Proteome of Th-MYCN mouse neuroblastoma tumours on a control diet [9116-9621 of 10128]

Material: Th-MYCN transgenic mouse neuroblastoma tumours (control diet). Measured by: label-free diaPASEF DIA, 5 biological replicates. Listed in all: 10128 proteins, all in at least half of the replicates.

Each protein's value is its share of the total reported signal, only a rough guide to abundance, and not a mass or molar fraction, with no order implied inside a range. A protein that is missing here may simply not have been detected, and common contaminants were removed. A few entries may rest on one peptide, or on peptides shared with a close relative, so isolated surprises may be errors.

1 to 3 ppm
symbol	name
1500009L16Rik	Overexpressed in colon carcinoma 1 protein homolog
4933427D14Rik	RIKEN cDNA 4933427D14 gene
Abca8b	ABC-type organic anion transporter ABCA8B
Abcb11	Bile salt export pump
Abcb4	Phosphatidylcholine translocator ABCB4
Abcd4	Lysosomal cobalamin transporter ABCD4
Abhd2	Monoacylglycerol lipase ABHD2
Acaa1b	3-ketoacyl-CoA thiolase B, peroxisomal
Acer3	Alkaline ceramidase 3
Acsbg1	Long-chain-fatty-acid--CoA ligase ACSBG1
Adamts1	A disintegrin and metalloproteinase with thrombospondin motifs 1
Adgrf5	Adhesion G protein-coupled receptor F5
Adgrl3	Adhesion G protein-coupled receptor L3
Adprhl1	Inactive ADP-ribosyltransferase ARH2
Afap1l2	Actin filament-associated protein 1-like 2
Agmo	Alkylglycerol monooxygenase
Agtpbp1	Cytosolic carboxypeptidase 1
Agtrap	Type-1 angiotensin II receptor-associated protein
Agxt	Alanine--glyoxylate aminotransferase
Alas2	5-aminolevulinate synthase, erythroid-specific, mitochondrial
Aldh1a2	Retinal dehydrogenase 2
Aldh3b2	Aldehyde dehydrogenase family 3 member B2
Aldh8a1	2-aminomuconic semialdehyde dehydrogenase
Aldoart1	Fructose-bisphosphate aldolase
Alg14	UDP-N-acetylglucosamine transferase subunit ALG14
Alpl	Alkaline phosphatase, tissue-nonspecific isozyme
Angptl2	Angiopoietin-related protein 2
Angptl4	Angiopoietin-related protein 4
Ankfn1	Ankyrin-repeat and fibronectin type III domain-containing 1
Ankrd13b	Ankyrin repeat domain-containing protein 13B
Anxa8	Annexin A8
Aox1	Aldehyde oxidase 1
Ap3m2	AP-3 complex subunit mu-2
Apobec1	C->U-editing enzyme APOBEC-1
Arap3	Arf-GAP with Rho-GAP domain, ANK repeat and PH domain-containing protein 3
Arhgap31	Rho GTPase-activating protein 31
Arhgap6	Rho GTPase-activating protein 6
Arid4a	AT-rich interactive domain-containing protein 4A
Arid5b	AT-rich interactive domain-containing protein 5B
Arl11	ADP-ribosylation factor-like protein 11
Art4	Ecto-ADP-ribosyltransferase 4
Asb1	Ankyrin repeat and SOCS box protein 1
Ash1l	Histone-lysine N-methyltransferase ASH1L
Aspg	60 kDa lysophospholipase
Asxl1	Polycomb group protein ASXL1
Atf6	Cyclic AMP-dependent transcription factor ATF-6 alpha
Atg4a	Cysteine protease ATG4A
Atg4c	Cysteine protease ATG4C
Atp13a2	Polyamine-transporting ATPase 13A2
Avil	Advillin
B3gnt8	UDP-GlcNAc:betaGal beta-1,3-N-acetylglucosaminyltransferase 8
B4galt3	Beta-1,4-galactosyltransferase 3
Bach2	Transcription regulator protein BACH2
Bbc3	Bcl-2-binding component 3
Bbs7	BBSome complex member BBS7
Bcl2l11	Bcl-2-like protein 11
Bex1	Protein BEX1
Bnc2	Zinc finger protein basonuclin-2
C1galt1	Glycoprotein-N-acetylgalactosamine 3-beta-galactosyltransferase 1
C6	Complement component C6
Ca4	Carbonic anhydrase 4
Cacna1b	Voltage-dependent N-type calcium channel subunit alpha-1B
Capn15	Calpain-15
Carmil3	Capping protein, Arp2/3 and myosin-I linker protein 3
Ccdc28b	Coiled-coil domain-containing protein 28B
Ccdc61	Centrosomal protein CCDC61
Ccdc88b	Coiled-coil domain-containing protein 88B
Ccdc88c	Protein Daple
Cdadc1	Cytidine and dCMP deaminase domain-containing protein 1
Cdc42bpg	Serine/threonine-protein kinase MRCK gamma
Cdc42ep2	Cdc42 effector protein 2
Cdh11	Cadherin-11
Cdkn1c	Cyclin-dependent kinase inhibitor 1C
Cdkn2d	Cyclin-dependent kinase 4 inhibitor D
Cdr2	Cerebellar degeneration-related protein 2
Cdyl2	Chromodomain Y-like protein 2
Cenpi	Centromere protein I
Cep112	Centrosomal protein of 112 kDa
Cep135	Centrosomal protein of 135 kDa
Cep152	Centrosomal protein of 152 kDa
Cep164	Centrosomal protein of 164 kDa
Cep290	Centrosomal protein of 290 kDa
Cep85	Centrosomal protein of 85 kDa
Cep95	Centrosomal protein of 95 kDa
Ces2a	Pyrethroid hydrolase Ces2a
Cfap298	Cilia- and flagella-associated protein 298
Cfap97	Cilia- and flagella-associated protein 97
Chrdl1	Chordin-like protein 1
Cited1	Cbp/p300-interacting transactivator 1
Cited2	Cbp/p300-interacting transactivator 2
Clca3a1	Calcium-activated chloride channel regulator 3A-1
Clec2d	C-type lectin domain family 2 member D
Clec4a1	C-type lectin domain family 4, member a1
Cmc2	COX assembly mitochondrial protein 2 homolog
Cmtm3	CKLF-like MARVEL transmembrane domain-containing protein 3
Cnksr3	Connector enhancer of kinase suppressor of ras 3
Coa8	Cytochrome c oxidase assembly factor 8
Cobll1	Cordon-bleu protein-like 1
Cop1	E3 ubiquitin-protein ligase COP1
Cpeb1	Cytoplasmic polyadenylation element-binding protein 1
Cplx3	Complexin-3
Creb5	Cyclic AMP-responsive element-binding protein 5
Crybg3	Beta-gamma crystallin domain containing 3
Csgalnact1	Chondroitin sulfate N-acetylgalactosaminyltransferase 1
Ctsg	Cathepsin G
Cul9	Cullin-9
Cyb561d2	Transmembrane reductase CYB561D2
Cyp39a1	24-hydroxycholesterol 7-alpha-hydroxylase
Cyp3a13	Cytochrome P450 3A13
Cyp4b1	Cytochrome P450 4B1
Cyp4f16	Cytochrome P450 CYP4F16
Cyp7b1	Cytochrome P450 7B1
Cyth1	Cytohesin-1
Dcaf17	DDB1- and CUL4-associated factor 17
Dcun1d3	DCN1-like protein 3
Deaf1	Deformed epidermal autoregulatory factor 1 homolog
Dgkd	Diacylglycerol kinase delta
Dmgdh	Dimethylglycine dehydrogenase, mitochondrial
Dnmbp	Dynamin-binding protein
Dock5	Dedicator of cytokinesis protein 5
Dpy19l4	Probable C-mannosyltransferase DPY19L4
Dpys	Dihydropyrimidinase
Dus1l	tRNA-dihydrouridine(16/17) synthase [NAD(P)(+)]-like
Dyrk1b	Dual specificity tyrosine-phosphorylation-regulated kinase 1B
Ebf1	Transcription factor COE1
Ednra	Endothelin-1 receptor
Eepd1	Endonuclease/exonuclease/phosphatase family domain-containing protein 1
Egfl7	Epidermal growth factor-like protein 7
Eif2ak1	Eukaryotic translation initiation factor 2-alpha kinase 1
Eif4ebp1	Eukaryotic translation initiation factor 4E-binding protein 1
Elapor1	Endosome/lysosome-associated apoptosis and autophagy regulator 1
Elf1	ETS-related transcription factor Elf-1
Enkd1	Enkurin domain-containing protein 1
Entpd4	Ectonucleoside triphosphate diphosphohydrolase 4
Epha4	Ephrin type-A receptor 4
Eppk1	Epiplakin
Eps8	Epidermal growth factor receptor kinase substrate 8
Erg	Transcriptional regulator ERG
Etfbkmt	Electron transfer flavoprotein beta subunit lysine methyltransferase
F11	Coagulation factor XI
Fam135a	Protein FAM135A
Fam163a	Protein FAM163A
Fam171a1	Family with sequence similarity 171, member A1
Fam83g	Protein FAM83G
Fan1	Fanconi-associated nuclease 1
Fancb	Fanconi anemia, complementation group B
Fastkd1	FAST kinase domain-containing protein 1, mitochondrial
Fblim1	Filamin-binding LIM protein 1
Fbxw17	F-box and WD-40 domain protein 17
Fbxw7	F-box/WD repeat-containing protein 7
Fermt1	Fermitin family homolog 1
Fgd2	FYVE, RhoGEF and PH domain-containing protein 2
Fgd5	FYVE, RhoGEF and PH domain-containing protein 5
Fgf1	Fibroblast growth factor 1
Flrt3	Leucine-rich repeat transmembrane protein FLRT3
Fndc1	Fibronectin type III domain-containing protein 1
Fstl5	Follistatin-related protein 5
Ftcd	Formimidoyltransferase-cyclodeaminase
Fuca2	Plasma alpha-L-fucosidase
Gad2	Glutamate decarboxylase 2
Galnt3	Polypeptide N-acetylgalactosaminyltransferase 3
Garre1	Granule associated Rac and RHOG effector 1
Gas6	Growth arrest-specific protein 6
Gck	Hexokinase-4
Gfod2	Glucose-fructose oxidoreductase domain-containing protein 2
Gimap8	GTPase IMAP family member 8
Gja1	Gap junction alpha-1 protein
Glt28d2	UDP-N-acetylglucosamine transferase subunit ALG13
Gm4952	Glycine N-acyltransferase-like protein
Gnb5	Guanine nucleotide-binding protein subunit beta-5
Gpatch2	G patch domain-containing protein 2
Gpbp1l1	Vasculin-like protein 1
Gprasp2	G-protein coupled receptor-associated sorting protein 2
Gpsm2	G-protein-signaling modulator 2
Gpsm3	G-protein-signaling modulator 3
Gramd1b	Protein Aster-B
Grk5	G protein-coupled receptor kinase 5
Grm5	Metabotropic glutamate receptor 5
Gstm4	Glutathione S-transferase Mu 4
Gstt3	Glutathione S-transferase theta-3
Gulp1	PTB domain-containing engulfment adapter protein 1
Hacl1	2-hydroxyacyl-CoA lyase 1
Hao1	2-Hydroxyacid oxidase 1
Helz2	3'-5' exoribonuclease HELZ2
Hemk1	MTRF1L release factor glutamine methyltransferase
Higd1a	HIG1 domain family member 1A, mitochondrial
Hipk1/Hipk2	Homeodomain-interacting protein kinase 1
Hmgcll1	3-hydroxy-3-methylglutaryl-CoA lyase, cytoplasmic
Hoga1	4-hydroxy-2-oxoglutarate aldolase, mitochondrial
Hook2	Protein Hook homolog 2
Hoxc6	Homeobox protein Hox-C6
Hoxc9	Homeobox protein Hox-C9
Hps1	BLOC-3 complex member HPS1
Hps4	BLOC-3 complex member HPS4
Hps5	BLOC-2 complex member HPS5
Hsd3b1	3 beta-hydroxysteroid dehydrogenase/Delta 5-->4-isomerase type 1
Ice2	Little elongation complex subunit 2
Ifi207	Interferon activated gene 207
Ifit2	Interferon-induced protein with tetratricopeptide repeats 2
Ifit3	Interferon-induced protein with tetratricopeptide repeats 3
Igf1r	Insulin-like growth factor 1 receptor
Ighv1-67	Immunoglobulin heavy variable V1-67
Ighv10-1	Immunoglobulin heavy variable 10-1
Igkv16-104	Immunoglobulin kappa variable 16-104
Igkv3-10	Ig kappa chain V-III region MOPC 63
Igkv3-7	Immunoglobulin kappa variable 3-7
Igkv6-25	Immunoglobulin kappa chain variable 6-25
Igkv9-120	Immunoglobulin kappa chain variable 9-120
Iglc1	Ig lambda-1 chain C region
Igsf1	Immunoglobulin superfamily member 1
Il13ra1	Interleukin-13 receptor subunit alpha-1
Il18	Interleukin-18
Immp1l	Mitochondrial inner membrane protease subunit 1
Inpp4b	Type II inositol 3,4-bisphosphate 4-phosphatase
Inpp5e	Phosphatidylinositol polyphosphate 5-phosphatase type IV
Iqce	IQ domain-containing protein E
Irak1	Interleukin-1 receptor-associated kinase 1
Irf2	Interferon regulatory factor 2
Irs2	Insulin receptor substrate 2
Islr2	Immunoglobulin superfamily containing leucine-rich repeat protein 2
Isoc2b	Isochorismatase domain-containing protein 2B
Itprid2	Protein ITPRID2
Jakmip2	Janus kinase and microtubule interacting protein 2
Jcad	Junctional cadherin 5-associated protein
Jtb	Protein JTB
Katnip	Katanin-interacting protein
Kcnk9	Potassium channel subfamily K member 9
Kcnma1	Calcium-activated potassium channel subunit alpha-1
Kctd14	Potassium channel tetramerisation domain containing 14
Kctd21	BTB/POZ domain-containing protein KCTD21
Kctd9	BTB/POZ domain-containing protein KCTD9
Kdm4c	Lysine-specific demethylase 4C
Kif1c	Kinesin-like protein KIF1C
Klc3	Kinesin light chain 3
Klf16	Krueppel-like factor 16
Klhdc10	Kelch domain-containing protein 10
Klhl12	Kelch-like protein 12
Klhl17	Kelch-like protein 17
Klra2	Killer cell lectin-like receptor, subfamily A, member 2
Lag3	Lymphocyte activation gene 3 protein
Larp1b	La ribonucleoprotein 1B
Lin54	Protein lin-54 homolog
Lipg	Endothelial lipase
Lmbr1	Limb region 1 protein
Lmtk2	Serine/threonine-protein kinase LMTK2
Loxl3	Lysyl oxidase homolog 3
Lrif1	Ligand-dependent nuclear receptor-interacting factor 1
Lrig1	Leucine-rich repeats and immunoglobulin-like domains protein 1
Lrp6	Low-density lipoprotein receptor-related protein 6
Lrrc24	Leucine-rich repeat-containing protein 24
Lrrc75a	Leucine-rich repeat-containing protein 75A
Ltbp2	Latent-transforming growth factor beta-binding protein 2
Maf1	Repressor of RNA polymerase III transcription MAF1 homolog
Magi3	Membrane-associated guanylate kinase, WW and PDZ domain-containing protein 3
Maml1	Mastermind-like protein 1
Maml3	Mastermind like transcriptional coactivator 3
Map3k3	Mitogen-activated protein kinase kinase kinase 3
Map4k2	Mitogen-activated protein kinase kinase kinase kinase 2
Map4k3	Mitogen-activated protein kinase kinase kinase kinase 3
Marveld1	MARVEL domain-containing protein 1
Mast3	Microtubule-associated serine/threonine-protein kinase 3
Mbd4	Methyl-CpG-binding domain protein 4
Mbtps1	Membrane-bound transcription factor site-1 protease
Mcoln1	Mucolipin-1
Mcpt4	Mast cell protease 4
Mcrip2	MAPK regulated corepressor interacting protein 2
Mcub	Calcium uniporter regulatory subunit MCUb, mitochondrial
Mdm1	Nuclear protein MDM1
Med21	Mediator of RNA polymerase II transcription subunit 21
Med31	Mediator of RNA polymerase II transcription subunit 31
Megf8	Multiple epidermal growth factor-like domains protein 8
Megf9	Multiple epidermal growth factor-like domains protein 9
Mettl23	Histone-arginine methyltransferase METTL23
Mettl27	Methyltransferase like 27
Mex3c	RNA-binding E3 ubiquitin-protein ligase MEX3C
Mfsd12	Major facilitator superfamily domain-containing protein 12
Mfsd14a	Hippocampus abundant transcript 1 protein
Mfsd2a	Sodium-dependent lysophosphatidylcholine symporter 1
Mgat5b	Alpha-1,6-mannosylglycoprotein 6-beta-N-acetylglucosaminyltransferase B
Micall2	MICAL-like protein 2
Micu2	Calcium uptake protein 2, mitochondrial
Minar2	Major intrinsically disordered NOTCH2-binding receptor 1-like homolog
Mink1	Misshapen-like kinase 1
Mknk1	MAP kinase-interacting serine/threonine-protein kinase 1
Mlxip	MLX-interacting protein
Mmp15	Matrix metalloproteinase-15
Mmp19	Matrix metalloproteinase-19
Mmp9	Matrix metalloproteinase-9
Morn4	MORN repeat-containing protein 4
Mppe1	Metallophosphoesterase 1
Mtfmt	Methionyl-tRNA formyltransferase, mitochondrial
Mtm1	Myotubularin
Mtmr12	Myotubularin-related protein 12
Mxra8	Matrix remodeling-associated protein 8
Myh3	Myosin-3
Myom3	Myomesin-3
N4bp3	NEDD4-binding protein 3
Naa12	N-terminal amino-acid N(alpha)-acetyltransferase NatA
Nab1	NGFI-A-binding protein 1
Nbeal1	Neurobeachin like 1
Nbeal2	Neurobeachin-like protein 2
Ncoa4	Nuclear receptor coactivator 4
Necab2	N-terminal EF-hand calcium-binding protein 2
Neil3	Endonuclease 8-like 3
Nfkbib	NF-kappa-B inhibitor beta
Nin	Ninein
Nnmt	Nicotinamide N-methyltransferase
Npat	Protein NPAT
Nt5m	5'(3')-deoxyribonucleotidase, mitochondrial
Ntng1	Netrin-G1
Nudt13	NAD(P)H pyrophosphatase NUDT13, mitochondrial
Nudt15	Nucleotide triphosphate diphosphatase NUDT15
Nyap2	Neuronal tyrosine-phosphorylated phosphoinositide-3-kinase adapter 2
Oaz2	Ornithine decarboxylase antizyme 2
Ofd1	Centriole and centriolar satellite protein OFD1
Oip5	Protein Mis18-beta
Or6c68	Olfactory receptor
Ormdl3	ORM1-like protein 3
Paip2b	Polyadenylate-binding protein-interacting protein 2B
Pals1	Protein PALS1
Pank1	Pantothenate kinase 1
Paqr4	Progestin and adipoQ receptor family member 4
Pcdha5	Protocadherin alpha 5
Pcdhb22	Pcdhb22 protein
Pcsk9	Proprotein convertase subtilisin/kexin type 9
Pde6b	Rod cGMP-specific 3',5'-cyclic phosphodiesterase subunit beta
Pdlim2	PDZ and LIM domain protein 2
Pdzrn3	E3 ubiquitin-protein ligase PDZRN3
Pfkfb1	6-phosphofructo-2-kinase/fructose-2,6-bisphosphatase 1
Phlda3	Pleckstrin homology-like domain family A member 3
Pibf1	Progesterone immunomodulatory binding factor 1
Pik3c2b	Phosphatidylinositol-4-phosphate 3-kinase catalytic subunit type 2 beta
Pkia	cAMP-dependent protein kinase inhibitor alpha
Pkmyt1	Membrane-associated tyrosine- and threonine-specific cdc2-inhibitory kinase
Plcxd3	PI-PLC X domain-containing protein 3
Plekhh3	Pleckstrin homology domain-containing family H member 3
Pnma3	Paraneoplastic antigen Ma3 homolog
Pnp2	Purine nucleoside phosphorylase
Pnpla7	Patatin-like phospholipase domain-containing protein 7
Pogk	Pogo transposable element with KRAB domain
Polg	DNA polymerase subunit gamma-1
Ppp2r3a	3222402P14Rik protein
Prickle2	Prickle-like protein 2
Prkdc	DNA-dependent protein kinase catalytic subunit
Prkg2	cGMP-dependent protein kinase
Proz	Vitamin K-dependent protein Z
Prrx1	Paired mesoderm homeobox protein 1
Psmb11	Proteasome subunit beta type-11
Ptp4a3	Protein tyrosine phosphatase type IVA 3
Ptpn21	Tyrosine-protein phosphatase non-receptor type 21
Pvr	Poliovirus receptor
Q8K207	Uncharacterized protein C1orf21 homolog
Q9DAY5	UPF0669 protein C6orf120 homolog
Rab36	Ras-related protein Rab-36
Rab39a	Ras-related protein Rab-39A
Rapgef4	Rap guanine nucleotide exchange factor 4
Rara	Retinoic acid receptor alpha
Rasl12	Ras-like protein family member 12
Rbpms2	RNA-binding protein with multiple splicing 2
Rcan3	Calcipressin-3
Rell1	RELT-like protein 1
Ret	Proto-oncogene tyrosine-protein kinase receptor Ret
Rexo1	RNA exonuclease 1 homolog
Rfx7	DNA-binding protein RFX7
Rfxank	DNA-binding protein RFXANK
Rhbdd3	Rhomboid domain-containing protein 3
Rhoj	Rho-related GTP-binding protein RhoJ
Rimbp2	RIMS-binding protein 2
Rnf217	E3 ubiquitin-protein ligase RNF217
Rnf6	E3 ubiquitin-protein ligase RNF6
Rnft1	E3 ubiquitin-protein ligase RNFT1
Ror1	Inactive tyrosine-protein kinase transmembrane receptor ROR1
Rp1	Oxygen-regulated protein 1
Rps6kl1	Ribosomal protein S6 kinase-like 1
Rwdd2a	RWD domain-containing protein 2A
Ryr3	Ryanodine receptor 3
Samd10	Sterile alpha motif domain-containing protein 10
Sav1	Protein salvador homolog 1
Sbk1	Serine/threonine-protein kinase SBK1
Scgn	Secretagogin
Scn3b	Sodium channel regulatory subunit beta-3
Sdc4	Syndecan-4
Sdccag8	Serologically defined colon cancer antigen 8 homolog
Sec14l4	SEC14-like protein 4
Serinc3	Serine incorporator 3
Sh2b2	SH2B adapter protein 2
Shf	Src homology 2 domain containing F
Shkbp1	SH3KBP1-binding protein 1
Shox2	Short stature homeobox protein 2
Shpk	Sedoheptulokinase
Slc22a4	Solute carrier family 22 member 4
Slc25a26	Mitochondrial S-adenosylmethionine carrier protein
Slc25a28	Mitoferrin-2
Slc27a2	Long-chain fatty acid transport protein 2
Slc35e2a	Solute carrier family 35 member E2A
Slc38a3	Sodium-coupled neutral amino acid transporter 3
Slc4a2	Anion exchange protein
Slc4a4	Electrogenic sodium bicarbonate cotransporter 1
Slc5a6	Sodium-dependent multivitamin transporter
Slc66a2	Solute carrier family 66 member 2
Slc6a11	Sodium- and chloride-dependent GABA transporter 3
Slc8a2	Sodium/calcium exchanger 2
Slco1b2	Solute carrier organic anion transporter family member 1B2
Slx4ip	Protein SLX4IP
Snapc4	snRNA-activating protein complex subunit 4
Snn	Stannin
Snrnp25	U11/U12 small nuclear ribonucleoprotein 25 kDa protein
Snx14	Sorting nexin-14
Sorcs2	VPS10 domain-containing receptor SorCS2
Sorl1	Sortilin-related receptor
Sowahc	Ankyrin repeat domain-containing protein SOWAHC
Sp1	Transcription factor Sp1
Spata31f1a	Spermatogenesis associated 31 subfamily F member 1A
Speg	Striated muscle-specific serine/threonine-protein kinase
Spin4	Spindlin-4
Spon1	Spondin-1
Spred2	Sprouty-related, EVH1 domain-containing protein 2
Sptbn4	Spectrin beta chain
St3gal1	CMP-N-acetylneuraminate-beta-galactosamide-alpha-2,3-sialyltransferase 1
St3gal6	Type 2 lactosamine alpha-2,3-sialyltransferase
St8sia5	Alpha-2,8-sialyltransferase 8E
Stbd1	Starch-binding domain-containing protein 1
Stk32b	Serine/threonine-protein kinase 32B
Stxbp6	Syntaxin-binding protein 6
Sulf2	Extracellular sulfatase Sulf-2
Szt2	KICSTOR complex protein SZT2
Tab3	TGF-beta-activated kinase 1 and MAP3K7-binding protein 3
Talpid3	Protein TALPID3
Tanc1	Protein TANC1
Tango2	Transport and Golgi organization 2 homolog
Tank	TRAF family member-associated NF-kappa-B activator
Tbc1d19	TBC1 domain family, member 19
Tent4a	Terminal nucleotidyltransferase 4A
Tep1	Telomerase protein component 1
Tepsin	AP-4 complex accessory subunit Tepsin
Tert	Telomerase reverse transcriptase
Thnsl2	Threonine synthase-like 2
Thsd4	Thrombospondin type-1 domain-containing protein 4
Thumpd2	U6 snRNA (guanine-N(2))-methyltransferase THUMPD2
Tlr2	Toll-like receptor 2
Tm7sf2	Delta(14)-sterol reductase TM7SF2
Tmc6	Transmembrane channel-like protein 6
Tmcc2	Transmembrane and coiled-coil domains protein 2
Tmem175	Endosomal/lysosomal proton channel TMEM175
Tmem178b	Transmembrane protein 178B
Tmem260	Protein O-mannosyl-transferase TMEM260
Tmem62	Transmembrane protein 62
Tmt1a3	Thiol methyltransferase 1A3
Tnfaip2	Tumor necrosis factor alpha-induced protein 2
Tnfrsf14	Tumor necrosis factor receptor superfamily, member 14 (herpesvirus entry mediator)
Tnr	Tenascin-R
Tns3	Tensin 3
Top3a	DNA topoisomerase 3-alpha
Trak2	Trafficking protein, kinesin binding 2
Trim36	E3 ubiquitin-protein ligase Trim36
Trim56	E3 ubiquitin-protein ligase TRIM56
Trim58	E3 ubiquitin-protein ligase TRIM58
Trim8	E3 ubiquitin-protein ligase TRIM8
Tspan18	Tetraspanin-18
Ttc32	Tetratricopeptide repeat protein 32
Ttc9	Tetratricopeptide repeat protein 9A
Ttll4	Tubulin monoglutamylase TTLL4
Tubg2	Tubulin gamma-2 chain
Ubash3b	Ubiquitin-associated and SH3 domain-containing protein B
Ugt1a1	UDP-glucuronosyltransferase 1A1
Ugt2a3	UDP-glucuronosyltransferase 2A3
Ugt2b36	UDP-glucuronosyltransferase
Unc13d	Protein unc-13 homolog D
Unc80	Protein unc-80 homolog
Upf3a	UPF3 regulator of nonsense transcripts homolog A (Yeast)
Usp27x	Ubiquitin carboxyl-terminal hydrolase 27
Usp35	ubiquitinyl hydrolase 1
Utp14b	U3 small nucleolar RNA-associated protein 14 homolog B
Uxs1	UDP-glucuronic acid decarboxylase 1
Wdfy2	WD repeat and FYVE domain-containing protein 2
Wipi1	WD repeat domain phosphoinositide-interacting protein 1
Wrn	Bifunctional 3'-5' exonuclease/ATP-dependent helicase WRN
Wwc1	Protein KIBRA
Xaf1	XIAP-associated factor 1
Xpr1	Solute carrier family 53 member 1
Yipf2	Protein YIPF2
Zbtb1	Zinc finger and BTB domain-containing protein 1
Zcchc12	Zinc finger CCHC domain-containing protein 12
Zcchc2	Zinc finger CCHC domain-containing protein 2
Zcchc4	rRNA N(6)-adenosine-methyltransferase ZCCHC4
Zdhhc12	Palmitoyltransferase ZDHHC12
Zfhx3	Zinc finger homeobox protein 3
Zfp11	Zinc finger protein 11
Zfp26	Zinc finger protein 26
Zfp451	Zfp451 protein
Zfp64	Zinc finger protein 64
Zfp90	Zinc finger protein 90
Zfyve21	Zinc finger, FYVE domain containing 21
Zfyve9	Zinc finger FYVE domain-containing protein
Zkscan8	Zinc finger protein with KRAB and SCAN domains 8
Zmym5	Zinc finger MYM-type protein 5
Znf12	Zinc finger protein 12
Znf146	Zinc finger protein OZF
Znf263	Zinc finger protein 263
Znf329	Zinc finger protein 329
Znf354c	Zinc finger protein 354C
Znf410	Zinc finger protein 410
Znf691	Zinc finger protein 691
Znrf1	E3 ubiquitin-protein ligase ZNRF1
Zranb3	DNA annealing helicase and endonuclease ZRANB3
Zscan2	Zinc finger and SCAN domain-containing protein 2